## Proteins in post-prostatic-massage urine from men with benign prostatic hyperplasia (rows 1–204 of 1632)

Expressed prostatic secretion urine (EPS-urine) is urine voided right after a digital rectal examination or prostate massage. It therefore carries prostatic fluid and shed cells along with ordinary urinary proteins. These samples come from men diagnosed with benign prostatic hyperplasia, a non-cancerous enlargement of the prostate. The study collected them to compare against men with prostate cancer.

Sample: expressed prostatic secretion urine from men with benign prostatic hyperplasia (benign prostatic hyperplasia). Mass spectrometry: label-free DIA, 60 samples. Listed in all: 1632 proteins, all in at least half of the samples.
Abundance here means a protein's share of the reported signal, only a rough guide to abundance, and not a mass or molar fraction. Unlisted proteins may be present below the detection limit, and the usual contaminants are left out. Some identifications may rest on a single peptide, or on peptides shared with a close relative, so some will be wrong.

  ALB, Albumin  150000 ppm
  AMBP, Protein AMBP  74000 ppm
  UMOD, Uromodulin  42000 ppm
  IGHA1, Immunoglobulin heavy constant alpha 1  31000 ppm
  IGLC2, Ig lambda-2 chain C regions  26000 ppm
  IGHG3, Immunoglobulin heavy constant gamma 3  25000 ppm
  PTGDS, Prostaglandin-H2 D-isomerase  24000 ppm
  AZGP1, Zinc-alpha-2-glycoprotein  16000 ppm
  APOD, Apolipoprotein D  15000 ppm
  IGKV3-11, Immunoglobulin kappa variable 3-11  15000 ppm
  IGHG2, Immunoglobulin heavy constant gamma 2  14000 ppm
  IGKC, Immunoglobulin kappa constant  14000 ppm
  DEFA1/DEFA3, Neutrophil defensin 1  13000 ppm
  KLK3, Prostate-specific antigen  13000 ppm
  PIK3IP1, Phosphoinositide-3-kinase-interacting protein 1  11000 ppm
  SULF2, Extracellular sulfatase Sulf-2  11000 ppm
  TFF1, Trefoil factor 1  9800 ppm
  DEFB1, Beta-defensin 1  9300 ppm
  KNG1, Kininogen-1  8900 ppm
  ORM1, Alpha-1-acid glycoprotein 1  8800 ppm
  CD59, CD59 glycoprotein  8600 ppm
  HSPG2, Basement membrane-specific heparan sulfate proteoglycan core protein  6200 ppm
  SPP1, Osteopontin  6200 ppm
  IGHG1, Immunoglobulin heavy constant gamma 1  6100 ppm
  MSMB, Beta-microseminoprotein  6100 ppm
  RNASE1, Ribonuclease pancreatic  6000 ppm
  IGKV3-20, Immunoglobulin kappa variable 3-20  6000 ppm
  F2, Prothrombin  5700 ppm
  LCN2, Neutrophil gelatinase-associated lipocalin  5600 ppm
  FBLN5, Fibulin-5  5200 ppm
  UBB/UBC/RPS27A/…, Polyubiquitin-B  4800 ppm
  SH3BGRL3, SH3 domain-binding glutamic acid-rich-like protein 3  4700 ppm
  LYNX1, Ly-6/neurotoxin-like protein 1  4600 ppm
  TFF2, Trefoil factor 2  4300 ppm
  IGHA2, Immunoglobulin heavy constant alpha 2  4300 ppm
  MASP2, Mannan-binding lectin serine protease 2  4200 ppm
  ACTB/ACTG1, Actin, cytoplasmic 1  4100 ppm
  TF, Serotransferrin  4000 ppm
  GSN, Gelsolin  3900 ppm
  ACP3, Prostatic acid phosphatase  3800 ppm
  REG1A, Lithostathine-1-alpha  3600 ppm
  ORM2, Alpha-1-acid glycoprotein 2  3600 ppm
  VMO1, Vitelline membrane outer layer protein 1 homolog  3400 ppm
  IGKV2D-40/IGKV2D-28, Immunoglobulin kappa variable 2D-40  3400 ppm
  SERPINA3, Alpha-1-antichymotrypsin  3300 ppm
  SERPINA5, Plasma serine protease inhibitor  3300 ppm
  JCHAIN, Immunoglobulin J chain  3300 ppm
  LAMP1, Lysosome-associated membrane glycoprotein 1  3200 ppm
  SERPINA1, Alpha-1-antitrypsin  3100 ppm
  RNASE2, Non-secretory ribonuclease  3000 ppm
  PIGR, Polymeric immunoglobulin receptor  2900 ppm
  KLK1, Kallikrein-1  2800 ppm
  CD14, Monocyte differentiation antigen CD14  2800 ppm
  AMYS_HUMAN  2800 ppm
  IGLL5, Immunoglobulin lambda-like polypeptide 5  2700 ppm
  CD55, Complement decay-accelerating factor  2600 ppm
  CD44, CD44 antigen  2600 ppm
  IGFBP7, Insulin-like growth factor-binding protein 7  2400 ppm
  IGHV3-53, Immunoglobulin heavy variable 3-53  2300 ppm
  FAM174A, Membrane protein FAM174A  2300 ppm
  WFDC2, WAP four-disulfide core domain protein 2  2300 ppm
  CST3, Cystatin-C  2300 ppm
  LGALS3BP, Galectin-3-binding protein  2200 ppm
  S100A6, Protein S100-A6  2000 ppm
  TFF3, Trefoil factor 3  2000 ppm
  VASN, Vasorin  2000 ppm
  SUSD5, Sushi domain-containing protein 5  1900 ppm, found in 59 of 60
  B2M, Beta-2-microglobulin  1900 ppm
  A1BG, Alpha-1B-glycoprotein  1900 ppm
  CP, Ceruloplasmin  1900 ppm
  FN1, Fibronectin  1900 ppm
  IGHV1-46, Immunoglobulin heavy variable 1-46  1800 ppm
  PEBP4, Phosphatidylethanolamine-binding protein 4  1800 ppm, found in 58 of 60
  SPINK1, Serine protease inhibitor Kazal-type 1  1700 ppm
  GRN, Progranulin  1700 ppm
  MMRN2, Multimerin-2  1600 ppm
  VGF, Neurosecretory protein VGF  1600 ppm
  SERPINA6, Corticosteroid-binding globulin  1600 ppm
  FBN1, Fibrillin-1  1600 ppm
  LTF, Lactotransferrin  1500 ppm
  PRNP, Major prion protein  1500 ppm
  TTR, Transthyretin  1500 ppm
  IGKV1-5, Immunoglobulin kappa variable 1-5  1500 ppm
  DPP4, Dipeptidyl peptidase 4  1500 ppm
  LRG1, Leucine-rich alpha-2-glycoprotein  1500 ppm
  PSAP, Prosaposin  1500 ppm
  EFEMP1, EGF-containing fibulin-like extracellular matrix protein 1  1500 ppm
  AHSG, Alpha-2-HS-glycoprotein  1500 ppm
  LMAN2, Vesicular integral-membrane protein VIP36  1500 ppm
  IGKV1D-33/IGKV3-15, Immunoglobulin kappa variable 1D-33  1400 ppm, found in 58 of 60
  C1RL, Complement C1r subcomponent-like protein  1400 ppm
  EGF, Pro-epidermal growth factor  1400 ppm
  CST6, Cystatin-M  1400 ppm
  CDH1, Cadherin-1  1300 ppm
  VTN, Vitronectin  1300 ppm
  RBP4, Retinol-binding protein 4  1300 ppm
  SECTM1, Secreted and transmembrane protein 1  1300 ppm
  SERPING1, Plasma protease C1 inhibitor  1300 ppm
  CTSB, Cathepsin B  1200 ppm
  S100A8, Protein S100-A8  1200 ppm
  CCN3, CCN family member 3  1200 ppm
  NPC2, NPC intracellular cholesterol transporter 2  1200 ppm
  LAIR1, Leukocyte-associated immunoglobulin-like receptor 1  1200 ppm
  UNKL, Putative E3 ubiquitin-protein ligase UNKL  1100 ppm, found in 54 of 60
  MT2A/MT1G/MT1X, Metallothionein-2  1100 ppm
  LRP2, Low-density lipoprotein receptor-related protein 2  1100 ppm
  MUCL1, Mucin-like protein 1  1000 ppm, found in 59 of 60
  CD248, Endosialin  1000 ppm
  GAA, Lysosomal alpha-glucosidase  1000 ppm
  ANPEP, Aminopeptidase N  1000 ppm
  BCAN, Brevican core protein  1000 ppm, found in 59 of 60
  HP, Haptoglobin  980 ppm
  CLU, Clusterin  980 ppm
  HBB, Hemoglobin subunit beta  940 ppm
  CDH13, Cadherin-13  930 ppm
  ASAH1, Acid ceramidase  930 ppm
  TWSG1, Twisted gastrulation protein homolog 1  910 ppm
  CTSD, Cathepsin D  890 ppm
  HBA1, Hemoglobin subunit alpha  880 ppm
  IGLV3-19, Immunoglobulin lambda variable 3-19  880 ppm
  IGHV3-23, Immunoglobulin heavy variable 3-23  860 ppm
  AXL, Tyrosine-protein kinase receptor UFO  860 ppm
  SLURP1, Secreted Ly-6/uPAR-related protein 1  850 ppm
  GM2A, Ganglioside GM2 activator  830 ppm
  DLK1, Protein delta homolog 1  830 ppm, found in 59 of 60
  QPCT, Glutaminyl-peptide cyclotransferase  800 ppm
  MIEN1, Migration and invasion enhancer 1  790 ppm
  GNS, N-acetylglucosamine-6-sulfatase  770 ppm
  LTBP4, Latent-transforming growth factor beta-binding protein 4  760 ppm
  CUBN, Cubilin  750 ppm
  PROCR, Endothelial protein C receptor  730 ppm
  PRSS8, Prostasin  710 ppm
  DMKN, Dermokine  690 ppm
  PRG4, Proteoglycan 4  690 ppm
  CFL1, Cofilin-1  680 ppm, found in 59 of 60
  PTPRN, Receptor-type tyrosine-protein phosphatase-like N  680 ppm, found in 58 of 60
  NGFR, Tumor necrosis factor receptor superfamily member 16  680 ppm
  PLD3, 5'-3' exonuclease PLD3  670 ppm
  CADM4, Cell adhesion molecule 4  660 ppm
  LGALS9/LGALS9B/LGALS9C, Galectin-9  660 ppm
  ADM, Pro-adrenomedullin  640 ppm
  CPN2, Carboxypeptidase N subunit 2  640 ppm
  FBLN1, Fibulin-1  640 ppm
  MXRA8, Matrix remodeling-associated protein 8  630 ppm
  CD300LG, CMRF35-like molecule 9  630 ppm
  COL1A1, Collagen alpha-1(I) chain  620 ppm
  CPE, Carboxypeptidase E  610 ppm
  LPA, Apolipoprotein(a)  610 ppm
  DPP7, Dipeptidyl peptidase 2  580 ppm
  GC, Vitamin D-binding protein  580 ppm
  SNF8, Vacuolar-sorting protein SNF8  580 ppm, found in 55 of 60
  PEBP1, Phosphatidylethanolamine-binding protein 1  570 ppm
  AGRN, Agrin  550 ppm
  SIRPA, Tyrosine-protein phosphatase non-receptor type substrate 1  550 ppm
  CSF1, Macrophage colony-stimulating factor 1  550 ppm
  RETN, Resistin  540 ppm
  TNFRSF12A, Tumor necrosis factor receptor superfamily member 12A  540 ppm, found in 58 of 60
  MADCAM1, Mucosal addressin cell adhesion molecule 1  540 ppm
  BARD1, BRCA1-associated RING domain protein 1  540 ppm, found in 57 of 60
  PI16, Peptidase inhibitor 16  530 ppm
  COL3A1, Collagen alpha-1(III) chain  530 ppm
  PRDX1, Peroxiredoxin-1  530 ppm
  SOD3, Extracellular superoxide dismutase [Cu-Zn]  530 ppm
  SORD, Sorbitol dehydrogenase  530 ppm
  IL18BP, Interleukin-18-binding protein  520 ppm
  HPX, Hemopexin  520 ppm
  PECAM1, Platelet endothelial cell adhesion molecule  510 ppm
  INAFM2, Putative transmembrane protein INAFM2  510 ppm
  CTSL, Procathepsin L  510 ppm
  EFNA1, Ephrin-A1  510 ppm
  APOH, Beta-2-glycoprotein 1  510 ppm
  CNDP2, Cytosolic non-specific dipeptidase  500 ppm
  COL6A1, Collagen alpha-1(VI) chain  500 ppm
  NPEPPS, Puromycin-sensitive aminopeptidase  490 ppm
  DCTN2, Dynactin subunit 2  490 ppm, found in 59 of 60
  APOE, Apolipoprotein E  490 ppm
  CHGB, Secretogranin-1  480 ppm, found in 59 of 60
  LDHA, L-lactate dehydrogenase A chain  470 ppm
  NCMAP, Noncompact myelin-associated protein  470 ppm
  MAN1A1, Mannosyl-oligosaccharide 1,2-alpha-mannosidase IA  470 ppm
  C3, Complement C3  470 ppm
  MMRN1, Multimerin-1  470 ppm
  BTN2A1/BTN2A2, Butyrophilin subfamily 2 member A1  470 ppm
  TYMP, Thymidine phosphorylase  470 ppm
  H3C1/H3-3A/H3-4/…, Histone H3.1  460 ppm
  MME, Neprilysin  460 ppm
  GSTO1, Glutathione S-transferase omega-1  450 ppm, found in 56 of 60
  NECTIN2, Nectin-2  440 ppm
  ART3, Ecto-ADP-ribosyltransferase 3  440 ppm, found in 59 of 60
  PLG, Plasminogen  440 ppm
  TACSTD2, Tumor-associated calcium signal transducer 2  440 ppm
  IFT56, Intraflagellar transport protein 56  440 ppm
  FCGBP, IgGFc-binding protein  430 ppm
  GGH, Gamma-glutamyl hydrolase  430 ppm
  IDH1, Isocitrate dehydrogenase [NADP] cytoplasmic  430 ppm
  ICAM2, Intercellular adhesion molecule 2  430 ppm
  IGSF8, Immunoglobulin superfamily member 8  430 ppm
  FXYD2, Sodium/potassium-transporting ATPase subunit gamma  420 ppm
  SLPI, Antileukoproteinase  410 ppm
  CTSZ, Cathepsin Z  410 ppm
  ACVR1B, Activin receptor type-1B  400 ppm, found in 59 of 60
  DDR1, Epithelial discoidin domain-containing receptor 1  400 ppm
  GOLM1, Golgi membrane protein 1  400 ppm
  IGKV4-1, Immunoglobulin kappa variable 4-1  400 ppm, found in 57 of 60

The most abundant proteins are typical of urine: albumin, protein AMBP and uromodulin, the last made by the kidney's thick ascending limb. Prostate secretory proteins such as prostate-specific antigen (KLK3), beta-microseminoprotein (MSMB), prostatic acid phosphatase (ACP3) and zinc-alpha-2-glycoprotein sit lower, showing the prostatic contribution. Immunoglobulins, neutrophil defensins and plasma proteins such as orosomucoid and prothrombin point to filtered plasma and some inflammatory cells in the specimens. Values are each protein's share of the total protein signal, not absolute amounts.